# Zea mays Peroxidase (PER12_0)

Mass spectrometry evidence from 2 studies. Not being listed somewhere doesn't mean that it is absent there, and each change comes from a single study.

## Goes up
- callus induced from immature embryo (one month) vs immature embryo [callus induced in culture from immature zygotic embryos of maize Tuxpeño VS-535 vs immature zygotic embryos of maize Tuxpeño VS-535]: quantified only in Callus from immature (n=3)
- callus induced from mature embryo (one month) vs mature embryo [callus induced in culture from mature zygotic embryos of maize Tuxpeño VS-535 vs mature zygotic embryos of maize Tuxpeño VS-535]: quantified only in Callus from mature (n=3)
- live vs autoclaved Andropogon inoculum, both under ambient moisture [roots of greenhouse-grown maize plants inoculated with Andropogon virginicus soil rhizobiota]: 1.7× (n=3)